== CELE_F08G12.1 (Rab-like protein 6), Caenorhabditis elegans ==

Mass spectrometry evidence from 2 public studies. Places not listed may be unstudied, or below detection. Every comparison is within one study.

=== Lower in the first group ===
- whole L1 larvae of Caenorhabditis elegans (wild type N2) | UV-B (60 mJ/cm2, 6 h) vs mock treatment | 1.8× (n=5)
- whole L1 larvae of Caenorhabditis elegans lin-52(n771) mutants | UV-B (60 mJ/cm2, 6 h) vs mock treatment | 1.9× (n=5)
- young adult Caenorhabditis elegans worms | vhl-1(ok161) mutant vs wild type | quantified only in wild type (n=3)